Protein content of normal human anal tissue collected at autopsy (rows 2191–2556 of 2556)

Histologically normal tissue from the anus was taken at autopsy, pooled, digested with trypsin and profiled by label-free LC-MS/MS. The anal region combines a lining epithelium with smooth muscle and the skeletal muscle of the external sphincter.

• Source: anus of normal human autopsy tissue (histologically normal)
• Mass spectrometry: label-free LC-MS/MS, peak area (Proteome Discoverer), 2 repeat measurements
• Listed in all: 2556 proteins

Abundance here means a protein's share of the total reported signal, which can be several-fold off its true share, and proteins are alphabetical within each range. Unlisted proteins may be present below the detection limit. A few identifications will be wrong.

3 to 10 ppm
• ACSL4 Long-chain-fatty-acid--CoA ligase 4 [O60488]
• ACSS2 Acetyl-coenzyme A synthetase, cytoplasmic [Q9NR19]
• ACTR3B Actin-related protein 3B [Q9P1U1]
• ADPGK ADP-dependent glucokinase [Q9BRR6]
• AGPS Alkyldihydroxyacetonephosphate synthase, peroxisomal [O00116]
• ALDH18A1 Delta-1-pyrroline-5-carboxylate synthase [P54886]
• API5 Apoptosis inhibitor 5 [Q9BZZ5]
• ARL6IP1 ADP-ribosylation factor-like protein 6-interacting protein 1 [Q15041]
• ARSA Arylsulfatase A [P15289]
• ATL2 Atlastin-2 [Q8NHH9]
• BAG6 Large proline-rich protein BAG6 [P46379]
• BCAM Basal cell adhesion molecule [P50895]
• BCCIP BRCA2 and CDKN1A-interacting protein [Q9P287]
• BIN2 Bridging integrator 2 [Q9UBW5]
• BLMH Bleomycin hydrolase [Q13867]
• BORCS5 BLOC-1-related complex subunit 5 [Q969J3]
• BSG Basigin [P35613]
• C11orf68 UPF0696 protein C11orf68 [Q9H3H3]
• CACNA2D1 Voltage-dependent calcium channel subunit alpha-2/delta-1 [P54289]
• CARHSP1 Calcium-regulated heat-stable protein 1 [Q9Y2V2]
• CASP4 Caspase-4 [P49662]
• CBX1 Chromobox protein homolog 1 [P83916]
• CCDC144A Coiled-coil domain-containing protein 144A [A2RUR9]
• CCDC185 Coiled-coil domain-containing protein 185 [Q8N715]
• CCDC6 Coiled-coil domain-containing protein 6 [Q16204]
• CCDC93 Coiled-coil domain-containing protein 93 [Q567U6]
• CD248 Endosialin [Q9HCU0]
• CELF1 CUGBP Elav-like family member 1 [Q92879]
• CELF2 CUGBP Elav-like family member 2 [O95319]
• CFAP20 Cilia- and flagella-associated protein 20 [Q9Y6A4]
• CFAP251 Cilia- and flagella-associated protein 251 [Q8TBY9]
• CHCHD3 MICOS complex subunit MIC19 [Q9NX63]
• CHMP2A Charged multivesicular body protein 2a [O43633]
• CLUH Clustered mitochondria protein homolog [O75153]
• CNOT1 CCR4-NOT transcription complex subunit 1 [A5YKK6]
• CNPY4 Protein canopy homolog 4 [Q8N129]
• COA4 Cytochrome c oxidase assembly factor 4 homolog, mitochondrial [Q9NYJ1]
• COL4A1 Collagen alpha-1(IV) chain [P02462]
• COLGALT1 Procollagen galactosyltransferase 1 [Q8NBJ5]
• COX20 Cytochrome c oxidase assembly protein COX20, mitochondrial [Q5RI15]
• CPSF6 Cleavage and polyadenylation specificity factor subunit 6 [Q16630]
• CPT1A Carnitine O-palmitoyltransferase 1, liver isoform [P50416]
• CPT2 Carnitine O-palmitoyltransferase 2, mitochondrial [P23786]
• CSK Tyrosine-protein kinase CSK [P41240]
• CSNK2A1 Casein kinase II subunit alpha [P68400]
• CST3 Cystatin-C [P01034]
• CTSA Lysosomal protective protein [P10619]
• CUL1 Cullin-1 [Q13616]
• CUL3 Cullin-3 [Q13618]
• CUTC Copper homeostasis protein cutC homolog [Q9NTM9]
• CYBB NADPH oxidase 2 [P04839]
• DAG1 Dystroglycan 1 [Q14118]
• DHRS4 Dehydrogenase/reductase SDR family member 4 [Q9BTZ2]
• DRG2 Developmentally-regulated GTP-binding protein 2 [P55039]
• DSP Desmoplakin [P15924]
• DYNC1I1 Cytoplasmic dynein 1 intermediate chain 1 [O14576]
• EEF2K Eukaryotic elongation factor 2 kinase [O00418]
• EIF3D Eukaryotic translation initiation factor 3 subunit D [O15371]
• EIF3J Eukaryotic translation initiation factor 3 subunit J [O75822]
• EIPR1 EARP and GARP complex-interacting protein 1 [Q53HC9]
• ELMO1 Engulfment and cell motility protein 1 [Q92556]
• EMD Emerin [P50402]
• ENG Endoglin [P17813]
• ENY2 Transcription and mRNA export factor ENY2 [Q9NPA8]
• EPB41 Protein 4.1 [P11171]
• EXOC5 Exocyst complex component 5 [O00471]
• F8 Coagulation factor VIII [P00451]
• FAU Ubiquitin-like FUBI-ribosomal protein eS30 fusion protein [P62861]
• FBL rRNA 2'-O-methyltransferase fibrillarin [P22087]
• FBLL1 RNA 2'-O-methyltransferase FBLL1 [A6NHQ2]
• FBLN7 Fibulin-7 [Q53RD9]
• FKBP8 Peptidyl-prolyl cis-trans isomerase FKBP8 [Q14318]
• FLOT2 Flotillin-2 [Q14254]
• FN3K Fructosamine-3-kinase [Q9H479]
• FUNDC2 FUN14 domain-containing protein 2 [Q9BWH2]
• GALK1 Galactokinase [P51570]
• GATD1 Glutamine amidotransferase-like class 1 domain-containing protein 1 [Q8NB37]
• GBP4 Guanylate-binding protein 4 [Q96PP9]
• GCC2 GRIP and coiled-coil domain-containing protein 2 [Q8IWJ2]
• GMPR GMP reductase 1 [P36959]
• GPC6 Glypican-6 [Q9Y625]
• GSTA4 Glutathione S-transferase A4 [O15217]
• HCLS1 Hematopoietic lineage cell-specific protein [P14317]
• HECTD3 E3 ubiquitin-protein ligase HECTD3 [Q5T447]
• HM13 Signal peptide peptidase [Q8TCT9]
• HNRNPUL1 Heterogeneous nuclear ribonucleoprotein U-like protein 1 [Q9BUJ2]
• HOOK3 Protein Hook homolog 3 [Q86VS8]
• ICAM1 Intercellular adhesion molecule 1 [P05362]
• IGHV5-10-1 Immunoglobulin heavy variable 5-10-1 [A0A0J9YXX1]
• IGHV5-51 Immunoglobulin heavy variable 5-51 [A0A0C4DH38]
• ILVBL 2-hydroxyacyl-CoA lyase 2 [A1L0T0]
• IRF2BP2 Interferon regulatory factor 2-binding protein 2 [Q7Z5L9]
• IST1 IST1 homolog [P53990]
• ITPR2 Inositol 1,4,5-trisphosphate-gated calcium channel ITPR2 [Q14571]
• ITPR3 Inositol 1,4,5-trisphosphate-gated calcium channel ITPR3 [Q14573]
• IVD Isovaleryl-CoA dehydrogenase, mitochondrial [P26440]
• KLC1 Kinesin light chain 1 [Q07866]
• KLC2 Kinesin light chain 2 [Q9H0B6]
• KLHL40 Kelch-like protein 40 [Q2TBA0]
• KLKB1 Plasma kallikrein [P03952]
• LAMTOR5 Ragulator complex protein LAMTOR5 [O43504]
• LEMD2 LEM domain-containing protein 2 [Q8NC56]
• LIN7A Protein lin-7 homolog A [O14910]
• LRRC57 Leucine-rich repeat-containing protein 57 [Q8N9N7]
• LSP1 Lymphocyte-specific protein 1 [P33241]
• LXN Latexin [Q9BS40]
• MACF1 Microtubule-actin cross-linking factor 1, isoforms 1/2/3/4/5 [Q9UPN3]
• MAMDC2 MAM domain-containing protein 2 [Q7Z304]
• MAP2K1 Dual specificity mitogen-activated protein kinase kinase 1 [Q02750]
• MAP2K2 Dual specificity mitogen-activated protein kinase kinase 2 [P36507]
• MASP1 Mannan-binding lectin serine protease 1 [P48740]
• MCCC1 Methylcrotonoyl-CoA carboxylase subunit alpha, mitochondrial [Q96RQ3]
• MCM6 DNA replication licensing factor MCM6 [Q14566]
• MIX23 Protein MIX23 [Q4VC31]
• MMP2 72 kDa type IV collagenase [P08253]
• MRI1 Methylthioribose-1-phosphate isomerase [Q9BV20]
• MRPL12 Large ribosomal subunit protein bL12m [P52815]
• MT-ND4 NADH-ubiquinone oxidoreductase chain 4 [P03905]
• MX1 Interferon-induced GTP-binding protein Mx1 [P20591]
• MX2 Interferon-induced GTP-binding protein Mx2 [P20592]
• NAA25 N-alpha-acetyltransferase 25, NatB auxiliary subunit [Q14CX7]
• NAA50 N-alpha-acetyltransferase 50 [Q9GZZ1]
• NAPG Gamma-soluble NSF attachment protein [Q99747]
• NCEH1 Neutral cholesterol ester hydrolase 1 [Q6PIU2]
• NDUFV3 NADH dehydrogenase [ubiquinone] flavoprotein 3, mitochondrial [P56181]
• NFKB1 Nuclear factor NF-kappa-B p105 subunit [P19838]
• NOC2L Nucleolar complex protein 2 homolog [Q9Y3T9]
• NPTN Neuroplastin [Q9Y639]
• NR2C2AP Nuclear receptor 2C2-associated protein [Q86WQ0]
• NSDHL Sterol-4-alpha-carboxylate 3-dehydrogenase, decarboxylating [Q15738]
• NT5C 5'(3')-deoxyribonucleotidase, cytosolic type [Q8TCD5]
• OGA Protein O-GlcNAcase [O60502]
• PAAF1 Proteasomal ATPase-associated factor 1 [Q9BRP4]
• PCYT1A Choline-phosphate cytidylyltransferase A [P49585]
• PDE3A cGMP-inhibited 3',5'-cyclic phosphodiesterase 3A [Q14432]
• PDP1 [Pyruvate dehydrogenase [acetyl-transferring]]-phosphatase 1, mitochondrial [Q9P0J1]
• PFDN6 Prefoldin subunit 6 [O15212]
• PIR Pirin [O00625]
• PITHD1 PITH domain-containing protein 1 [Q9GZP4]
• PKP3 Plakophilin-3 [Q9Y446]
• PLAA Phospholipase A-2-activating protein [Q9Y263]
• PLD3 5'-3' exonuclease PLD3 [Q8IV08]
• PLEKHO2 Pleckstrin homology domain-containing family O member 2 [Q8TD55]
• PLSCR4 Phospholipid scramblase 4 [Q9NRQ2]
• PLXNB2 Plexin-B2 [O15031]
• PMPCB Mitochondrial-processing peptidase subunit beta [O75439]
• PMS2 Mismatch repair endonuclease PMS2 [P54278]
• POR NADPH--cytochrome P450 reductase [P16435]
• PPIL3 Peptidyl-prolyl cis-trans isomerase-like 3 [Q9H2H8]
• PPP2R5E Serine/threonine-protein phosphatase 2A 56 kDa regulatory subunit epsilon isoform [Q16537]
• PRKRA Interferon-inducible double-stranded RNA-dependent protein kinase activator A [O75569]
• PRMT8 Protein arginine N-methyltransferase 8 [Q9NR22]
• PRRC1 Protein PRRC1 [Q96M27]
• PSPH Phosphoserine phosphatase [P78330]
• PTPN1 Tyrosine-protein phosphatase non-receptor type 1 [P18031]
• PTPN11 Tyrosine-protein phosphatase non-receptor type 11 [Q06124]
• PUF60 Poly(U)-binding-splicing factor PUF60 [Q9UHX1]
• PURB Transcriptional regulator protein Pur-beta [Q96QR8]
• RAB17 Ras-related protein Rab-17 [Q9H0T7]
• RMDN1 Regulator of microtubule dynamics protein 1 [Q96DB5]
• SCRN2 Secernin-2 [Q96FV2]
• SEC11A Signal peptidase complex catalytic subunit SEC11A [P67812]
• SEC61A1 Protein transport protein Sec61 subunit alpha isoform 1 [P61619]
• SEC63 Translocation protein SEC63 homolog [Q9UGP8]
• SERPINB9 Serpin B9 [P50453]
• SF3A1 Splicing factor 3A subunit 1 [Q15459]
• SF3B1 Splicing factor 3B subunit 1 [O75533]
• SMG1 Serine/threonine-protein kinase SMG1 [Q96Q15]
• SNRNP200 U5 small nuclear ribonucleoprotein 200 kDa helicase [O75643]
• SNX18 Sorting nexin-18 [Q96RF0]
• SPARCL1 SPARC-like protein 1 [Q14515]
• SPCS3 Signal peptidase complex subunit 3 [P61009]
• SPINT1 Kunitz-type protease inhibitor 1 [O43278]
• SRP68 Signal recognition particle subunit SRP68 [Q9UHB9]
• SRPRB Signal recognition particle receptor subunit beta [Q9Y5M8]
• SRSF1 Serine/arginine-rich splicing factor 1 [Q07955]
• STX4 Syntaxin-4 [Q12846]
• STXBP2 Syntaxin-binding protein 2 [Q15833]
• SULT2B1 Sulfotransferase 2B1 [O00204]
• SUMF2 Inactive C-alpha-formylglycine-generating enzyme 2 [Q8NBJ7]
• SUN1 SUN domain-containing protein 1 [O94901]
• TAB1 TGF-beta-activated kinase 1 and MAP3K7-binding protein 1 [Q15750]
• TBL1XR1 F-box-like/WD repeat-containing protein TBL1XR1 [Q9BZK7]
• TBR1 T-box brain protein 1 [Q16650]
• TCOF1 Treacle protein [Q13428]
• THOP1 Thimet oligopeptidase [P52888]
• THSD4 Thrombospondin type-1 domain-containing protein 4 [Q6ZMP0]
• TMED10 Transmembrane emp24 domain-containing protein 10 [P49755]
• TMX1 Thioredoxin-related transmembrane protein 1 [Q9H3N1]
• TOMM40 Mitochondrial import receptor subunit TOM40 homolog [O96008]
• TOP2A DNA topoisomerase 2-alpha [P11388]
• TOR1AIP1 Torsin-1A-interacting protein 1 [Q5JTV8]
• TPMT Thiopurine S-methyltransferase [P51580]
• UAP1 UDP-N-acetylhexosamine pyrophosphorylase [Q16222]
• UBE2L6 Ubiquitin/ISG15-conjugating enzyme E2 L6 [O14933]
• UBQLN2 Ubiquilin-2 [Q9UHD9]
• UNC79 Protein unc-79 homolog [Q9P2D8]
• USP15 Ubiquitin carboxyl-terminal hydrolase 15 [Q9Y4E8]
• VPS26B Vacuolar protein sorting-associated protein 26B [Q4G0F5]
• WASL Actin nucleation-promoting factor WASL [O00401]
• WDFY1 WD repeat and FYVE domain-containing protein 1 [Q8IWB7]
• WDR77 Methylosome protein WDR77 [Q9BQA1]
• XPO7 Exportin-7 [Q9UIA9]

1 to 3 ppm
• ADAM10 Disintegrin and metalloproteinase domain-containing protein 10 [O14672]
• ADGRE5 Adhesion G protein-coupled receptor E5 [P48960]
• AGRN Agrin [O00468]
• AKT2 RAC-beta serine/threonine-protein kinase [P31751]
• APC Adenomatous polyposis coli protein [P25054]
• APC2 Adenomatous polyposis coli protein 2 [O95996]
• APOL2 Apolipoprotein L2 [Q9BQE5]
• AQR RNA helicase aquarius [O60306]
• ARHGEF16 Rho guanine nucleotide exchange factor 16 [Q5VV41]
• BAIAP2 BAR/IMD domain-containing adapter protein 2 [Q9UQB8]
• CARD19 Caspase recruitment domain-containing protein 19 [Q96LW7]
• CAVIN4 Caveolae-associated protein 4 [Q5BKX8]
• CD34 Hematopoietic progenitor cell antigen CD34 [P28906]
• COASY Bifunctional coenzyme A synthase [Q13057]
• COMMD3 COMM domain-containing protein 3 [Q9UBI1]
• COQ8A Atypical kinase COQ8A, mitochondrial [Q8NI60]
• CPN2 Carboxypeptidase N subunit 2 [P22792]
• CRLF3 Cytokine receptor-like factor 3 [Q8IUI8]
• CSPG4 Chondroitin sulfate proteoglycan 4 [Q6UVK1]
• CTPS2 CTP synthase 2 [Q9NRF8]
• CYRIA CYFIP-related Rac1 interactor A [Q9H0Q0]
• DCTN5 Dynactin subunit 5 [Q9BTE1]
• DENND10 DENN domain-containing protein 10 [Q8TCE6]
• DGKA Diacylglycerol kinase alpha [P23743]
• DMAC2L ATP synthase subunit s, mitochondrial [Q99766]
• DNAJC11 DnaJ homolog subfamily C member 11 [Q9NVH1]
• DNAJC9 DnaJ homolog subfamily C member 9 [Q8WXX5]
• DPY30 Protein dpy-30 homolog [Q9C005]
• DSG1 Desmoglein-1 [Q02413]
• EEF1E1 Eukaryotic translation elongation factor 1 epsilon-1 [O43324]
• EFR3A Protein EFR3 homolog A [Q14156]
• EIF2A Eukaryotic translation initiation factor 2A [Q9BY44]
• EIF2B4 Translation initiation factor eIF2B subunit delta [Q9UI10]
• EPB42 Protein 4.2 [P16452]
• EPN2 Epsin-2 [O95208]
• EXOC7 Exocyst complex component 7 [Q9UPT5]
• FAM120A Constitutive coactivator of PPAR-gamma-like protein 1 [Q9NZB2]
• FAM98A Protein FAM98A [Q8NCA5]
• FN3KRP Ketosamine-3-kinase [Q9HA64]
• FPGT Fucose-1-phosphate guanylyltransferase [O14772]
• FUBP3 Far upstream element-binding protein 3 [Q96I24]
• GCA Grancalcin [P28676]
• GIMAP1 GTPase IMAP family member 1 [Q8WWP7]
• GIMAP4 GTPase IMAP family member 4 [Q9NUV9]
• GIMAP8 GTPase IMAP family member 8 [Q8ND71]
• GMDS GDP-mannose 4,6 dehydratase [O60547]
• GMPPB Mannose-1-phosphate guanylyltransferase catalytic subunit beta [Q9Y5P6]
• GRK2 Beta-adrenergic receptor kinase 1 [P25098]
• GRK3 G protein-coupled receptor kinase 3 [P35626]
• GSK3A Glycogen synthase kinase-3 alpha [P49840]
• GUCY1B1 Guanylate cyclase soluble subunit beta-1 [Q02153]
• HAS1 Hyaluronan synthase 1 [Q92839]
• IFT27 Intraflagellar transport protein 27 homolog [Q9BW83]
• IGFBP6 Insulin-like growth factor-binding protein 6 [P24592]
• IGHV3-13 Immunoglobulin heavy variable 3-13 [P01766]
• IGHV3-49 Immunoglobulin heavy variable 3-49 [A0A0A0MS15]
• IGHV3-73 Immunoglobulin heavy variable 3-73 [A0A0B4J1V6]
• IPO4 Importin-4 [Q8TEX9]
• IRF2BPL Probable E3 ubiquitin-protein ligase IRF2BPL [Q9H1B7]
• ITGAM Integrin alpha-M [P11215]
• KLC3 Kinesin light chain 3 [Q6P597]
• KLC4 Kinesin light chain 4 [Q9NSK0]
• KMT2C Histone-lysine N-methyltransferase 2C [Q8NEZ4]
• KNTC1 Kinetochore-associated protein 1 [P50748]
• KYAT3 Kynurenine--oxoglutarate transaminase 3 [Q6YP21]
• LRRC20 Leucine-rich repeat-containing protein 20 [Q8TCA0]
• MMRN1 Multimerin-1 [Q13201]
• MROH7 Maestro heat-like repeat-containing protein family member 7 [Q68CQ1]
• MRPL13 Large ribosomal subunit protein uL13m [Q9BYD1]
• MRPL44 Large ribosomal subunit protein mL44 [Q9H9J2]
• MRPS9 Small ribosomal subunit protein uS9m [P82933]
• MYO1A Unconventional myosin-Ia [Q9UBC5]
• MYOC Myocilin [Q99972]
• NDUFB5 NADH dehydrogenase [ubiquinone] 1 beta subcomplex subunit 5, mitochondrial [O43674]
• NECTIN4 Nectin-4 [Q96NY8]
• NIF3L1 NIF3-like protein 1 [Q9GZT8]
• NPR1 Atrial natriuretic peptide receptor 1 [P16066]
• NSUN2 RNA cytosine C(5)-methyltransferase NSUN2 [Q08J23]
• NUCKS1 Nuclear ubiquitous casein and cyclin-dependent kinase substrate 1 [Q9H1E3]
• NUDCD3 NudC domain-containing protein 3 [Q8IVD9]
• OBSCN Obscurin [Q5VST9]
• OCIAD1 OCIA domain-containing protein 1 [Q9NX40]
• OPTN Optineurin [Q96CV9]
• P4HA1 Prolyl 4-hydroxylase subunit alpha-1 [P13674]
• PALM Paralemmin-1 [O75781]
• PI4KA Phosphatidylinositol 4-kinase alpha [P42356]
• PLA2G15 Lysosomal phospholipase A and acyltransferase [Q8NCC3]
• PMPCA Mitochondrial-processing peptidase subunit alpha [Q10713]
• PMVK Phosphomevalonate kinase [Q15126]
• PNPLA6 Patatin-like phospholipase domain-containing protein 6 [Q8IY17]
• PPFIBP1 Liprin-beta-1 [Q86W92]
• PPP1R21 Protein phosphatase 1 regulatory subunit 21 [Q6ZMI0]
• PPP2R5B Serine/threonine-protein phosphatase 2A 56 kDa regulatory subunit beta isoform [Q15173]
• PRKG2 cGMP-dependent protein kinase 2 [Q13237]
• PROC Vitamin K-dependent protein C [P04070]
• PRX Periaxin [Q9BXM0]
• PSMG1 Proteasome assembly chaperone 1 [O95456]
• PXN Paxillin [P49023]
• QSOX1 Sulfhydryl oxidase 1 [O00391]
• RAB27B Ras-related protein Rab-27B [O00194]
• RAB29 Ras-related protein Rab-7L1 [O14966]
• RAB32 Ras-related protein Rab-32 [Q13637]
• RAB38 Ras-related protein Rab-38 [P57729]
• RBM12 RNA-binding protein 12 [Q9NTZ6]
• RETREG3 Reticulophagy regulator 3 [Q86VR2]
• ROCK1 Rho-associated protein kinase 1 [Q13464]
• RP2 Protein XRP2 [O75695]
• RPS24 Small ribosomal subunit protein eS24 [P62847]
• SAFB Scaffold attachment factor B1 [Q15424]
• SARS2 Serine--tRNA ligase, mitochondrial [Q9NP81]
• SLC27A1 Long-chain fatty acid transport protein 1 [Q6PCB7]
• SNPH Syntaphilin [O15079]
• SNTB1 Beta-1-syntrophin [Q13884]
• SNX9 Sorting nexin-9 [Q9Y5X1]
• SPAG9 C-Jun-amino-terminal kinase-interacting protein 4 [O60271]
• SRRT Serrate RNA effector molecule homolog [Q9BXP5]
• STAMBP STAM-binding protein [O95630]
• STAT5A Signal transducer and activator of transcription 5A [P42229]
• STAT5B Signal transducer and activator of transcription 5B [P51692]
• STRN3 Striatin-3 [Q13033]
• SUPT6H Transcription elongation factor SPT6 [Q7KZ85]
• SYBU Syntabulin [Q9NX95]
• SYNE1 Nesprin-1 [Q8NF91]
• SYNE2 Nesprin-2 [Q8WXH0]
• TBXAS1 Thromboxane-A synthase [P24557]
• THEM6 Protein THEM6 [Q8WUY1]
• TIMM44 Mitochondrial import inner membrane translocase subunit TIM44 [O43615]
• TM9SF4 Transmembrane 9 superfamily member 4 [Q92544]
• TOM1 Target of Myb1 membrane trafficking protein [O60784]
• TOM1L2 TOM1-like protein 2 [Q6ZVM7]
• UBAP2L Ubiquitin-associated protein 2-like [Q14157]
• UBE2H Ubiquitin-conjugating enzyme E2 H [P62256]
• UBE2R2 Ubiquitin-conjugating enzyme E2 R2 [Q712K3]
• UBR4 E3 ubiquitin-protein ligase UBR4 [Q5T4S7]
• UBTF Nucleolar transcription factor 1 [P17480]
• UBXN7 UBX domain-containing protein 7 [O94888]
• UNC45B Protein unc-45 homolog B [Q8IWX7]
• USP9X Ubiquitin carboxyl-terminal hydrolase 9X [Q93008]
• WASHC1 WASH complex subunit 1 [A8K0Z3]
• WHRN Whirlin [Q9P202]
• XPO4 Exportin-4 [Q9C0E2]

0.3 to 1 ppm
• AGFG1 Arf-GAP domain and FG repeat-containing protein 1 [P52594]
• CHMP7 Charged multivesicular body protein 7 [Q8WUX9]
• CNOT9 CCR4-NOT transcription complex subunit 9 [Q92600]
• DARS2 Aspartate--tRNA ligase, mitochondrial [Q6PI48]
• DIAPH2 Protein diaphanous homolog 2 [O60879]
• DNAJC13 DnaJ homolog subfamily C member 13 [O75165]
• FBXO22 F-box only protein 22 [Q8NEZ5]
• FTO Alpha-ketoglutarate-dependent dioxygenase FTO [Q9C0B1]
• MRPL19 Large ribosomal subunit protein bL19m [P49406]
• MTREX Exosome RNA helicase MTR4 [P42285]
• OSBPL8 Oxysterol-binding protein-related protein 8 [Q9BZF1]
• PALM2AKAP2 PALM2-AKAP2 fusion protein [Q9Y2D5]
• PLCB3 1-phosphatidylinositol 4,5-bisphosphate phosphodiesterase beta-3 [Q01970]
• PTPRD Receptor-type tyrosine-protein phosphatase delta [P23468]
• PTPRF Receptor-type tyrosine-protein phosphatase F [P10586]
• PTPRS Receptor-type tyrosine-protein phosphatase S [Q13332]
• TRAF2 TNF receptor-associated factor 2 [Q12933]
• TRAPPC10 Trafficking protein particle complex subunit 10 [P48553]
• TRIP6 Thyroid receptor-interacting protein 6 [Q15654]
• UVSSA UV-stimulated scaffold protein A [Q2YD98]
• VAMP7 Vesicle-associated membrane protein 7 [P51809]

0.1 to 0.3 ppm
• SRMS Tyrosine-protein kinase Srms [Q9H3Y6]